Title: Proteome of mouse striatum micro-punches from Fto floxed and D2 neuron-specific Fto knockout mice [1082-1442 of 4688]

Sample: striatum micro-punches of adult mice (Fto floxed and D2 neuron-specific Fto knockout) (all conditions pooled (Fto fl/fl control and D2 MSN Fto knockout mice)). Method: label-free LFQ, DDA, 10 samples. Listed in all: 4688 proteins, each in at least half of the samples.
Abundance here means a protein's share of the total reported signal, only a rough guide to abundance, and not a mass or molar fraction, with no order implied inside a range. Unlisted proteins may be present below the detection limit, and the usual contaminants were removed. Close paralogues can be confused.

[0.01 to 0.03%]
• Ablim1
• Acaa1a/Acaa1b
• Acad9
• Acadm
• Acadvl
• Acot1
• Acot9/Acot10
• Acsf2
• Actbl2
• Adk
• Ahcyl2
• Ahnak
• Ahsa1
• Ampd2
• Anks1b
• Ap1m1
• Ap3m2
• Arf4
• Arf5
• Arhgap32
• Arhgdib
• Arhgef2
• Arhgef7
• Arpc5l
• Asap1
• Atad3a
• Atxn10
• Auh
• Avl9
• Bcas3
• Bcl2l13
• Bdh1
• Bphl
• Bsg
• Btbd8
• Cacna2d3
• Cacnb1
• Cacnb4
• Cadm1
• Cadm4
• Camsap3
• Caprin1
• Ccar2
• Ccdc177
• Cdc42
• Cds2
• Chl1
• Cit
• Clpp
• Cnksr2
• Copb1
• Cops7a
• Coro1b
• Coro1c
• Coro7
• Cpne6
• Csde1
• Csnk2a1
• Cst3
• Cul3
• Cyb5b
• Cyld
• Cyria
• Dctn3
• Dctn4
• Ddt
• Ddx1
• Ddx17
• Ddx39b
• Ddx6
• Dgki
• Dip2c
• Dnpep
• Dync1i1
• Dync1i2
• Eci1
• Ehd1
• Eif2s1
• Eif2s3x
• Eif3j1/Eif3j2
• Eif4a2
• Eif4a3
• Elob
• Eloc
• Epha4
• Exoc8
• Fech
• Fkbp8
• Fubp1
• G6pdx
• Ganab
• Gas7
• Glrx3
• Gm20425
• Gmpr
• Gna11
• Gps1
• Gpx1
• Grin2b
• Gsr
• Gsta4
• Guk1
• Hdgfl3
• Hdlbp
• Hgs
• Hibch
• Hip1r
• Hmgcl
• Hmox2
• Hnrnpa0
• Hnrnpul2
• Hsd17b4
• Hsd17b8
• Htt
• Hycc2
• Impact
• Itpa
• Katnb1
• Kbtbd11
• Khdrbs1
• Klc2
• Ktn1
• Lancl1
• Lmo7
• Lrrc47
• Map2k4
• Map7d2
• Mapk10
• Mfn2
• Mmut
• Mtarc2
• Mtch1
• Myef2
• Myl12b/Myl9
• Naxd
• Naxe
• Nceh1
• Ndrg3
• Ndufb9
• Ndufs7
• Ndufs8
• Nf1
• Nutf2
• Ociad1
• Olfm1
• Osbpl8
• Pacsin2
• Pak2
• Pcp4l1
• Pdap1
• Pde4b
• Pfdn1
• Pgp
• Phpt1
• Picalm
• Pitpnm2
• Plaa
• Plch2
• Plcl1
• Plxna1
• Ppfia2
• Ppib
• Ppm1a
• Ppm1e
• Ppm1f
• Ppp1r12a
• Ppp2r5e
• Ppp5c
• Prkcsh
• Prpsap2
• Prxl2a
• Psmb7
• Psmc6
• Psmd12
• Psmd13
• Psmd3
• Psmd4
• Psmd5
• Psme1
• Ptbp2
• Ptges3
• Ptprn
• Pycr2
• Rab18
• Rab21
• Rab5b
• Rab6a
• Rab8a
• Rabep1
• Rabggta
• Ranbp1
• Rap1a
• Rap1gap2
• Rapgef2
• Rasal1
• Rbm14
• Relch
• Rhoa
• Rhob
• Rnpep
• Rpl11
• Rpl12
• Rpl18
• Rpl22
• Rps10
• Rps14
• Rps20
• Rps4x
• Rps6ka2
• Rps9
• Ruvbl2
• S100a1
• Sarnp
• Scamp3
• Scn4b
• Sec22b
• Sec31a
• Septin2
• Serpina1d
• Serpinb1a
• Sgta
• Sgtb
• Sh3kbp1
• Shank2
• Slc17a6
• Slc9a1
• Smpd3
• Snx27
• Snx5
• Sorbs1
• Src
• Srsf2
• Srsf3
• Ssb
• Stam
• Stoml2
• Strn3
• Stxbp5
• Stxbp5l
• Syngr1
• Synrg
• Tardbp
• Tfam
• Tmsb4x
• Tpm3-rs7
• Tpr
• Trap1
• Trim3
• Ttc7b
• Ttyh1
• Txnrd1
• Uba2
• Ubr4
• Ubxn6
• Usp7
• Vars1
• Vps29
• Vwa8
• Wdr44
• Wnk2
• Xpnpep1

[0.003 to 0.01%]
• Abi2
• Ache
• Adgrl1
• Adsl
• Aldh4a1
• Ap1g1
• Armc10
• Bag5
• Camk1d
• Capns1
• Cdc42bpb
• Clint1
• Copa
• Coq9
• Crat
• Cryab
• Csnk2b
• Cul2
• Cyp46a1
• Ddx3x/D1Pas1
• Eftud2
• Erp29
• Exoc7
• Fabp7
• Farp1
• Flna
• Gak
• Gk
• Gm6793
• Gnal
• Grin1
• Gstz1
• Gucy1a1
• Gucy1b1
• Hcfc1
• Inpp1
• Ipo5
• Iqsec2
• Lxn
• Ly6h
• Macroh2a2
• Mccc1
• Mical3
• Mrtfb
• Mtnd5
• Mtor
• Mtx1
• Nit2
• Oga
• Opalin
• Osbpl1a
• Pepd
• Pfdn2
• Pfdn6
• Pick1
• Pkp4
• Plpbp
• Ppm1h
• Ppp1cc
• Prep
• Prkca
• Prnp
• Prrc2c
• Psmb1
• Ptpn23
• Puf60
• Pygm
• Pzp
• Rab3b
• Rab8b
• Rgs7
• Rimbp2
• Rpl10a
• Rps5
• Rps7
• S100a13
• Set
• Sh3bgrl3
• Sik3
• Skt
• Slc30a3
• Slc4a10
• Snrpd2
• Srgap2
• Srm
• Stmn2
• Syt1
• Tbca
• Tcea1
• Tjp2
• Tmpo
• Tmx4
• Tomm20
• Tomm34
• Tomm40
• Trio
• Tsc22d1
• Ubfd1
• Wipf3
• Zc2hc1a